TG 18:3_42:4

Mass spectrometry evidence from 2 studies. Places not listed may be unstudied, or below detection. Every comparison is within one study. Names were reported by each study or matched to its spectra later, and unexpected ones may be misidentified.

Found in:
* liver tumor (Mus musculus) [1 study]

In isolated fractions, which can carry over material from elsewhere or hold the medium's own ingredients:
* SH-SY5Y cells, endolysosomes (Homo sapiens) [1 study]

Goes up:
* liver of adult male C57BL/6N mice; high fat diet vs control diet, both PBS injected: 18× (n=4)
* hepatocellular carcinoma tumor tissue of adult male C57BL/6N mice vs liver of adult male C57BL/6N mice; tumor vs adjacent liver, high fat diet with diethylnitrosamine: 2.7× (n=4)